Mycobacterium tuberculosis H37Rv proteome under zinc limitation versus zinc-replete growth

Mycobacterium tuberculosis H37Rv was grown for ten days in Sauton's medium either without added zinc or with 6 µM zinc, and whole-cell proteins were compared by label-free spectral counting. Under zinc scarcity the Zur repressor releases genes for zinc uptake, the ESX-3 secretion system and zinc-free paralogues of several ribosomal proteins, which replace their zinc-binding counterparts. Zinc limitation is thought to mimic the calprotectin-rich, zinc-poor environment that bacteria meet in necrotic granuloma caseum.

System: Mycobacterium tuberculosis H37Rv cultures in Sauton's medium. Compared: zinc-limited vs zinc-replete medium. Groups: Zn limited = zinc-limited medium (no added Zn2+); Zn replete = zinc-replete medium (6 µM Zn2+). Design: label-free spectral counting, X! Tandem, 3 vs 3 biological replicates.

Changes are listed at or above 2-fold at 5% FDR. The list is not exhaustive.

Of 1856 proteins compared, 116 were higher and 84 lower in “Zn limited” than in “Zn replete”.

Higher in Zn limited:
icl (Isocitrate lyase) [P9WKK7]: 51x, q=0.0003; ahpC (Alkyl hydroperoxide reductase C) [P9WQB7]: 39x, q=0.0001; ndh (Type II NADH:quinone oxidoreductase Ndh) [P95160]: 30x, q=0.0009; Rv3094c (Hydroxylase) [O05773]: 26x, q=0.003; proS (Proline--tRNA ligase) [P9WFT9]: 21x, q=0.02; csoR (Copper-sensing transcriptional repressor CsoR) [P9WP49]: 20x, q=0.001; eccA3 (ESX-3 secretion system protein EccA3) [P9WPI3]: 17x, q=0.0003; Rv1945 (Uncharacterized protein Rv1945) [P9WLQ5]: 14x, q=0.008; rne (Ribonuclease E) [P71905]: 13x, q=0.003; drrA (Doxorubicin resistance ATP-binding protein DrrA) [P9WQL9]: 13x, q=0.01; rfbE (Probable O-antigen/lipopolysaccharide transport ATP-binding protein ABC transporter RfbE) [P72047]: 12x, q=0.006; topA (DNA topoisomerase 1) [P9WG49]: 11x, q=0.008; Rv2949c (Chorismate pyruvate-lyase) [P9WIC5]: 11x, q=0.009; eccC3 (ESX-3 secretion system protein EccC3) [P9WNA9]: 11x, q=0.0003; hrcA (Heat-inducible transcription repressor HrcA) [P9WMK3]: 11x, q=0.03; fadD26 (Long-chain-fatty-acid--AMP ligase FadD26) [P9WQ43]: 10x, q=0.007; pdtaS (Sensor histidine kinase PdtaS) [P9WGL5]: 10x, q=0.03; aspS (Aspartate--tRNA(Asp/Asn) ligase) [P9WFW3]: 10x, q=0.02; pcaA (Cyclopropane mycolic acid synthase 3) [P9WPB3]: 9.6x, q=0.04; Rv0968 (Uncharacterized protein Rv0968) [P9WKL9]: 9.3x, q=0.007; recA (Protein RecA) [P9WHJ3]: 8.5x, q=0.0001; Rv1473 (Probable macrolide-transport ATP-binding protein ABC transporter) [O53164]: 8.3x, q=0.02; Rv2228c (Bifunctional protein Rv2228c) [P9WLH5]: 8.3x, q=0.01; Rv3888c (Probable conserved membrane protein) [O05456]: 7.8x, q=0.05; eccE3 (ESX-3 secretion system protein EccE3) [P9WJE5]: 7.5x, q=0.003; Rv1279 (Uncharacterized GMC-type oxidoreductase Rv1279) [P9WMV5]: 7.5x, q=0.04; Rv1922 (Probable conserved lipoprotein) [P95291]: 7.4x, q=0.03; Rv0184 (Uncharacterized protein) [O07428]: 7.4x, q=0.03.
fhaB (FHA domain-containing protein FhaB) [P9WJB5]: 7.4x, q=0.03; AL123456.3_prot_CCP43221.1_284: 7.1x, q=0.03; Rv0906 (Uncharacterized protein Rv0906) [P9WKP3]: 6.8x, q=0.04; sirR [AL123456.3_prot_CCP45587.1_1533]: 6.6x, q=0.03; pncB1 (Nicotinate phosphoribosyltransferase pncB1) [P9WJI9]: 6.6x, q=0.04; lprN (Lipoprotein LprN) [I6Y3P1]: 6.3x, q=0.04; cyp140 (Putative cytochrome P450 140) [P9WPL9]: 5.3x, q=0.01; eccB3 (ESX-3 secretion system ATPase EccB3) [P9WNR3]: 5.1x, q=0.0003; atpG (ATP synthase gamma chain) [P9WPU9]: 5x, q=0.004; polA (DNA polymerase I) [P9WNU5]: 4.4x, q=0.002; mycP3 (Mycosin-3) [O53695]: 4.2x, q=0.0005; fadE23 (Probable acyl-CoA dehydrogenase FadE23) [P95186]: 4.1x, q=0.007; pckG (Phosphoenolpyruvate carboxykinase [GTP]) [P9WIH3]: 4.1x, q=0.003; rplY (Large ribosomal subunit protein bL25) [P9WHB5]: 4x, q=0.007; argG (Argininosuccinate synthase) [P9WPW7]: 4x, q=0.02; ppsE (Phenolphthiocerol/phthiocerol polyketide synthase subunit E) [P9WQE1]: 4x, q=0.04; Rv3778c (Uncharacterized protein Rv3778c) [P9WQ67]: 3.9x, q=0.005; glf (UDP-galactopyranose mutase) [P9WIQ1]: 3.8x, q=0.02; oppD (Oligopeptide transport ATP-binding protein OppD) [P9WQJ5]: 3.8x, q=0.02; pyrB (Aspartate carbamoyltransferase catalytic subunit) [P9WIT7]: 3.7x, q=0.02; thiL (Thiamine-monophosphate kinase) [P9WG71]: 3.7x, q=0.03; Rv1006 (Secreted protein) [O05592]: 3.5x, q=0.003; fadE5 (Broad-specificity linear acyl-CoA dehydrogenase FadE5) [O53666]: 3.5x, q=0.03; clpC1 (ATP-dependent Clp protease ATP-binding subunit ClpC1) [P9WPC9]: 3.3x, q=0.002; secBL (SecB-like chaperone Rv1957) [P95257]: 3.3x, q=0.02; panC (Pantothenate synthetase) [P9WIL5]: 3.2x, q=0.05; Rv1461 (Iron-sulfur cluster assembly SufBD family protein Rv1461) [P9WFP7]: 3.2x, q=0.03; Rv0248c (Probable succinate dehydrogenase [iron-sulfur subunit] (Succinic dehydrogenase)) [O53670]: 3.2x, q=0.04.
Rv1462 (Iron-sulfur cluster assembly SufBD family protein Rv1462) [P9WFP5]: 3.1x, q=0.03; Rv2510c (Conserved protein) [I6Y0X6]: 3.1x, q=0.03; ftsY (Signal recognition particle receptor FtsY) [P9WGD9]: 3.1x, q=0.03; rmlB (dTDP-glucose 4,6-dehydratase) [P9WN65]: 3.1x, q=0.03; grcC1 (Nonaprenyl diphosphate synthase) [O06428]: 3.1x, q=0.02; katG (Catalase-peroxidase) [P9WIE5]: 2.9x, q=0.001; Rv2569c (Uncharacterized protein Rv2569c) [P9WL93]: 2.8x, q=0.05; hom (Homoserine dehydrogenase) [P9WPX1]: 2.8x, q=0.02; pknH (Serine/threonine-protein kinase PknH) [P9WI71]: 2.8x, q=0.03; pgi (Glucose-6-phosphate isomerase) [P9WN69]: 2.7x, q=0.03; secA1 (Protein translocase subunit SecA 1) [P9WGP5]: 2.7x, q=0.002; groEL1 (Chaperonin GroEL 1) [P9WPE9]: 2.7x, q=0.0007; infB (Translation initiation factor IF-2) [P9WKK1]: 2.7x, q=0.01; Rv0146 (Putative S-adenosyl-L-methionine-dependent methyltransferase Rv0146) [P9WFJ3]: 2.7x, q=0.02; Rv3767c (Putative S-adenosyl-L-methionine-dependent methyltransferase Rv3767c) [P9WFH5]: 2.6x, q=0.007; htpG (Chaperone protein HtpG) [P9WMJ7]: 2.5x, q=0.01; atpFH (ATP synthase subunit b-delta) [P9WPV3]: 2.5x, q=0.007; csd (Probable cysteine desulfurase) [P9WQ69]: 2.4x, q=0.01; bagB (ATPase BagB) [I6Y498]: 2.4x, q=0.03; ettA (Energy-dependent translational throttle protein EttA) [P9WQK3]: 2.4x, q=0.005; pnp (Polyribonucleotide nucleotidyltransferase) [P9WI57]: 2.3x, q=0.01; mak (Maltokinase) [O07177]: 2.3x, q=0.02; bfrB (Bacterioferritin BfrB) [P9WNE5]: 2.2x, q=0.003; Rv3193c (UPF0182 protein Rv3193c) [P9WFL3]: 2.2x, q=0.04; Rv3520c (Putative coenzyme F420-dependent oxidoreductase Rv3520c) [O53565]: 2.2x, q=0.01; atpA (ATP synthase subunit alpha) [P9WPU7]: 2.2x, q=0.003; fadE24 (Probable acyl-CoA dehydrogenase FadE24) [P95187]: 2.1x, q=0.02; mpa (Proteasome-associated ATPase) [P9WQN5]: 2.1x, q=0.05.
Rv0635 (UPF0336 protein Rv0635) [P9WFK1]: 2.1x, q=0.04; clpB (Chaperone protein ClpB) [P9WPD1]: 2.1x, q=0.02; dnaN (Beta sliding clamp) [P9WNU1]: 2.1x, q=0.02; ahcY (Adenosylhomocysteinase) [P9WGV3]: 2.1x, q=0.04; Rv0361 (Probable conserved membrane protein) [O06311]: 2.1x, q=0.02; alaS (Alanine--tRNA ligase) [P9WFW7]: 2.1x, q=0.02; Rv2345 (UPF0603 protein Rv2345) [P9WFJ5]: 2x, q=0.03; gyrB (DNA gyrase subunit B) [P9WG45]: 2x, q=0.02.

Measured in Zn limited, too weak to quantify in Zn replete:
AL123456.3_prot_CCP42831.1_72: 3/3 replicates; ctpV (Probable copper-exporting P-type ATPase V) [P9WPS3]: 3/3 replicates; Rv2016 (Uncharacterized protein) [O53462]: 3/3 replicates; rpmB2 (Large ribosomal subunit protein bL28B) [P9WHA9]: 3/3 replicates; rpsR2 (Small ribosomal subunit protein bS18B) [P9WH47]: 3/3 replicates; ppsA (Phenolphthiocerol/phthiocerol polyketide synthase subunit A) [P9WQE7]: 3/3 replicates; Rv1277 (Nuclease SbcCD subunit D) [Q50699]: 3/3 replicates; rpmG1 (Large ribosomal subunit protein bL33A) [P9WH97]: 3/3 replicates; disA (DNA integrity scanning protein DisA) [P9WNW5]: 3/3 replicates; PPE3 [AL123456.3_prot_CCP43010.1_170]: 3/3 replicates; ligB (DNA ligase B) [P9WNV5]: 3/3 replicates; glpD2 (Glycerol-3-phosphate dehydrogenase 2) [P9WN79]: 3/3 replicates; fadE22 (Probable acyl-CoA dehydrogenase FadE22) [I6X654]: 3/3 replicates; lpqN (Lipoprotein LpqN) [O53780]: 3/3 replicates; sigG (ECF RNA polymerase sigma factor SigG) [P9WGG5]: 3/3 replicates; higA1 (Antitoxin HigA1) [P9WJA7]: 3/3 replicates; Rv0567 (Probable methyltransferase/methylase) [O53764]: 3/3 replicates; ppx1 (Exopolyphosphatase 1) [P9WHV5]: 3/3 replicates; dnaA (Chromosomal replication initiator protein DnaA) [P9WNW3]: 3/3 replicates; fadD6 (Medium/long-chain-fatty-acid--CoA ligase FadD6) [O05307]: 3/3 replicates.
bglS (Probable beta-glucosidase BglS (Gentiobiase) (Cellobiase) (Beta-D-glucoside glucohydrolase)) [O07430]: 3/3 replicates; rsmE (Ribosomal RNA small subunit methyltransferase E) [P9WGX1]: 3/3 replicates; ruvB (Holliday junction branch migration complex subunit RuvB) [P9WGW1]: 3/3 replicates; Rv2559c (Uncharacterized AAA domain-containing protein Rv2559c) [P9WQN1]: 3/3 replicates.

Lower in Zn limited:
adhB (Alcohol dehydrogenase B) [P9WQC7]: 18x, q=0.006; iniB [AL123456.3_prot_CCP43071.1_213]: 14x, q=0.02; esxN (ESAT-6-like protein EsxN) [P9WNJ3]: 11x, q=0.02; Rv3267 (Conserved protein (CPSA-related protein)) [P96872]: 10x, q=0.02; Rv2887 (HTH-type transcriptional repressor Rv2887) [P9WME9]: 9.3x, q=0.03; mutT1 (8-oxo-(d)GTP phosphatase) [P9WIY3]: 9x, q=0.02; ureB (Urease subunit beta) [P9WFE9]: 9x, q=0.02; mftD (Pre-mycofactocin synthase) [P9WND7]: 8.5x, q=0.03; Rv2132 (Ribbon-helix-helix protein CopG domain-containing protein) [O06243]: 8.3x, q=0.02; Rv3819 (Uncharacterized protein) [O07804]: 7.8x, q=0.04; AL123456.3_prot_CCP44330.1_657: 7.7x, q=0.03; Rv2708c (DUF3039 domain-containing protein) [I6X562]: 6.4x, q=0.01; Rv1628c (Conserved protein) [O06145]: 6.4x, q=0.03; Rv1066 (Rhodanese domain-containing protein) [O53414]: 5.7x, q=0.03; Rv1993c (Uncharacterized protein Rv1993c) [P9WLP5]: 5.4x, q=0.03; Rv0613c (Uncharacterized protein) [I6Y897]: 4.8x, q=0.05; end (Probable endonuclease 4) [P9WQ13]: 4.7x, q=0.007; Rv3717 (N-acetylmuramoyl-L-alanine amidase Rv3717) [I6Y4D2]: 4.4x, q=0.03; Rv3678A (DUF4177 domain-containing protein) [I6X824]: 4.4x, q=0.04; lpqE (Putative lipoprotein LpqE) [P9WK63]: 4.2x, q=0.003; fabD (Malonyl CoA-acyl carrier protein transacylase) [P9WNG5]: 4.1x, q=0.02; Rv0795 (Insertion element IS6110 uncharacterized 12.0 kDa protein) [P9WKH5]: 4x, q=0.007; esxA (6 kDa early secretory antigenic target) [P9WNK7]: 3.9x, q=0.006; accD6 (Biotin-dependent acetyl-/propionyl-coenzyme A carboxylase beta6 subunit) [P9WQH5]: 3.8x, q=0.005; Rv2260 (Metallo-beta-lactamase domain-containing protein) [O53534]: 3.8x, q=0.03; Rv0634c (Possible glyoxalase II (Hydroxyacylglutathione hydrolase) (GLX II)) [I6Y4A5]: 3.7x, q=0.02; pyrD (Dihydroorotate dehydrogenase (quinone)) [P9WHL1]: 3.6x, q=0.05; Rv0458 (Probable aldehyde dehydrogenase) [P9WNY1]: 3.5x, q=0.01; Rv2161c (Conserved protein) [O06216]: 3.5x, q=0.02.
ribH (6,7-dimethyl-8-ribityllumazine synthase) [P9WHE9]: 3.4x, q=0.02; espF (ESX-1 secretion-associated protein EspF) [P9WJD1]: 3.3x, q=0.02; Rv1191 (Conserved protein) [O05293]: 3.2x, q=0.01; nuoC (NADH-quinone oxidoreductase subunit C) [P9WJH3]: 3.1x, q=0.004; adhC (NADP-dependent alcohol dehydrogenase C) [P9WQC5]: 3.1x, q=0.003; Rv2623 (Universal stress protein Rv2623) [P9WFD7]: 3.1x, q=0.007; nuoE (NADH-quinone oxidoreductase subunit E) [P9WIV5]: 2.9x, q=0.01; mscR (S-nitrosomycothiol reductase MscR) [O53533]: 2.9x, q=0.03; Rv1156 (Conserved protein) [O06554]: 2.9x, q=0.03; Rv1920 (Probable membrane protein) [O53962]: 2.8x, q=0.03; Rv2799 (Probable membrane protein) [I6XFB7]: 2.7x, q=0.02; nuoG (NADH-quinone oxidoreductase subunit G) [P9WIV9]: 2.7x, q=0.04; Rv1558 (F420H(2)-dependent quinone reductase Rv1558) [P9WP11]: 2.6x, q=0.003; nuoB (NADH-quinone oxidoreductase subunit B) [P9WJH1]: 2.6x, q=0.03; cysK1 (O-acetylserine sulfhydrylase) [P9WP55]: 2.6x, q=0.02; Rv0097 ((3R)-3-[(carboxymethyl)amino]fatty acid oxygenase/decarboxylase) [P9WG83]: 2.6x, q=0.01; Rv3633 (Uncharacterized protein Rv3633) [P9WI89]: 2.5x, q=0.04; nuoI (NADH-quinone oxidoreductase subunit I) [P9WJG9]: 2.5x, q=0.03; ogt (Methylated-DNA--protein-cysteine methyltransferase) [P9WJW5]: 2.5x, q=0.02; nrdR (Transcriptional repressor NrdR) [P9WIZ1]: 2.3x, q=0.03; lprF (Putative diacylated glycolipid transporter LprF) [P9WK47]: 2.3x, q=0.01; Rv1056 (Conserved protein) [O53404]: 2.2x, q=0.03; AL123456.3_prot_CCP42979.1_95: 2.2x, q=0.01; Rv0801 (Conserved protein) [O06633]: 2.1x, q=0.04; narL (Probable transcriptional regulatory protein NarL) [P9WGM5]: 2.1x, q=0.05; tgs2 (Probable diacyglycerol O-acyltransferase tgs2) [P9WKC7]: 2.1x, q=0.007; ilvX (Putative acetolactate synthase large subunit IlvX) [O53554]: 2.1x, q=0.03; Rv3716c (Nucleoid-associated protein Rv3716c) [P9WNR9]: 2x, q=0.03.

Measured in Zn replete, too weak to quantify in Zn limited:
ald (Alanine dehydrogenase) [P9WQB1]: 3/3 replicates; mtcA1 (Beta-carbonic anhydrase 1) [P9WPJ7]: 3/3 replicates; Rv2406c (Conserved protein) [P71737]: 3/3 replicates; sepF (Cell division protein SepF) [P9WGJ5]: 3/3 replicates; Rv2525c (Putative peptidoglycan hydrolase Rv2525c) [I6XEI5]: 3/3 replicates; adh (Probable alcohol dehydrogenase adh) [P9WQC3]: 3/3 replicates; Rv2775 (Probable N-acetyltransferase Rv2775) [O33317]: 3/3 replicates; Rv0309 (Possible conserved exported protein) [O07236]: 3/3 replicates; esxC [AL123456.3_prot_CCP46719.1_1983]: 3/3 replicates; Rv2230c (GTP cyclohydrolase 1 type 2 homolog) [P9WFM1]: 3/3 replicates; Rv2082 (Uncharacterized protein Rv2082) [Q10690]: 3/3 replicates; Rv0108c (Uncharacterized protein) [O53630]: 3/3 replicates; nusB (Transcription antitermination protein NusB) [P9WIV1]: 3/3 replicates; Rv0298 (Antitoxin Rv0298) [P9WJ09]: 3/3 replicates; mutT2 (Putative 8-oxo-dGTP diphosphatase 2) [P9WIY1]: 3/3 replicates; argR (Arginine repressor) [P9WPY9]: 3/3 replicates; Rv2808 (Uncharacterized protein) [P71643]: 3/3 replicates; Rv2695 (Conserved hypothetical alanine rich protein) [I6Y1I1]: 3/3 replicates; ripA (Peptidoglycan endopeptidase RipA) [O53168]: 3/3 replicates; cdd (Cytidine deaminase) [P9WPH3]: 3/3 replicates; esxD (ESAT-6-like protein EsxD) [O05453]: 3/3 replicates; Rv1738 (Uncharacterized protein Rv1738) [P9WLS3]: 3/3 replicates.
rmlD (dTDP-4-dehydrorhamnose reductase) [P9WH09]: 3/3 replicates; Rv3647c (Uncharacterized protein) [I6Y469]: 3/3 replicates; Rv2558 (Uncharacterized protein Rv2558) [P9WLA3]: 3/3 replicates; Rv3363c (DUF742 domain-containing protein) [O50392]: 3/3 replicates; Rv1465 (Possible nitrogen fixation related protein) [O53156]: 3/3 replicates.

The alternative ribosomal proteins bL28B, bS18B and bL33A were detected only in zinc-limited bacteria, and several ESX-3 components (EccA3, EccC3, EccE3, mycosin-3) rise, both hallmarks of the Zur regulon. Oxidative-stress and DNA-repair proteins such as alkyl hydroperoxide reductase AhpC and RecA also increase, while the mycolate-synthesis enzymes AccD6 and FabD decrease. Spectral counting of low-abundance proteins can give very large fold changes, so the exact magnitudes should be read with caution.